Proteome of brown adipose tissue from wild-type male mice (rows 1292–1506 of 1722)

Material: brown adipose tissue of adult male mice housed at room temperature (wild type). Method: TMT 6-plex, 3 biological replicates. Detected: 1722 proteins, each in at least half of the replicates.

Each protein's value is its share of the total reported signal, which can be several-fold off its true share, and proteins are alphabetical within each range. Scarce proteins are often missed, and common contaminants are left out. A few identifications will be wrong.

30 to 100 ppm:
Aars1; Aars2; Ablim1; Actr1a; Adprs; Aox1; Ap2a2; Api5; Armc1; Arpc1b; Art3; As3mt; Atg7; Atp5mf; Atp6v1h; Blvra; Bola3; Cd300lg; Cd81; Cdo1; Cmc1; Cnn3; Col4a1; Col6a1.
Cops4; Cops6; Coro1b; Csrp1; Cul4b; Cuta; Cyp27a1; Dctn1; Dpp3; Ehd4; Eif3g; Eif3k; Emd; Eps15; Eps15l1; Erp29; F13a1; Fahd1; Fam136a; Fbp2; Fhl3; Fis1; Fkbp2; Flad1.
Fmc1; Gcat; Gfm2; Gimap4; Gpihbp1; Grhpr; Hacd2; Hars1; Hddc2; Hdhd2; Hdhd3; Hras/Kras/Nras; Itga1; Lars2; Mapre1; Mbp; Mrpl23; Mrps35; Mtatp8; Mtres1; Naprt; Ndufaf4; Nmt1; Npepl1.
Nploc4; Nucb1; Nudt19; Nudt2; Oat; Otub1; Oxa1l; P01864 (Ig gamma-2A chain C region secreted form); Pacsin2; Pafah1b1; Pald1; Pdxk; Plaa; Plin3; Plin5; Pm20d1; Pnpt1; Pon1; Postn; Ppp6r3; Prep; Ptpmt1; Pym1; Rab6a/Rab39a.
Rhot1; Rpia; Rpl27a; Rpl38; Rtn4ip1; Saa1; Safb/Safb2; Samhd1; Sdr39u1; Selenoo; Septin11; Sf1; Snx5; Sod3; Ssr1; Stat1; Stx7; Sumo2/Sumo3; Surf4; Tapbp; Tfam; Tgm2; Timm8b; Tmem43.
Tmsb4x; Tomm22; Tomm40; Trim72; Tsfm; Tspo; Ttll12; Txndc17; U2af1/U2af1l4; Ube2d2/Ube2d3/Ube2d2b; Vps26b; Vps29; Vtn.

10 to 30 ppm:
Acp6; Anp32b; Apip; Apoc3; Arhgdib; Atg3; Atp6v0d1; Bag6; C8g; Casq2; Cnot1; Col14a1; Copg2; Cops3; Cpn2; Ctsf; Dazap1; Diablo; Dnajb4; Dnajc7; Dysf; Eif1ax/Eif1a; Eif2a; Eif5b; Epn3/Epn1.
Etf1; Fdx1; Fkbp3; Fn3krp; G3bp1; Gale; Galk1; Gart; Glg1; Gss; Hagh; Hspa12b; Idi1; Ifit3; Ighg2b; Igkc; Khsrp; Ldb3; Lias; Lsm8; Manf; Mrpl28; Mthfs; Ndufaf1; Ndufaf7.
Nefl; Nt5c2; Nudc; Ogt; Pcyt1a; Pex3; Plbd1; Pmpcb; Ppm1b; Prph; Prps1/Prps2; Prrc1; Psmb5; Psmd5; Pts; Rap1a; Rdh13; Rpl26; Sirt5; Skic8; Slc25a12; Snrnp200; Snrpf; Snx3; Sra1.
Sugt1; Timm17a; Tjp1; Txndc5; Ube2k; Ythdf3/Ythdf1/Ythdf2; Zc3h6.